## Caenorhabditis elegans C14B1.3 (F-box domain-containing protein)

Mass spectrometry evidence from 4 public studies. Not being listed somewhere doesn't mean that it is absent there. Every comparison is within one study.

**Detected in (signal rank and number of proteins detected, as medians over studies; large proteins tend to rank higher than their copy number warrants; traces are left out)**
  young adult — no. 2600 of 5400 (1 study)
  whole animal — no. 2900 of 4300 (1 study)

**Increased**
  UV-B (60 mJ/cm2, 6 h) vs mock treatment, in whole L1 larvae of Caenorhabditis elegans (wild type N2): 1.6-fold (n=5)
  day 6 vs day 0, wild type, in insoluble protein aggregates from Caenorhabditis elegans: 4.9-fold (n=3)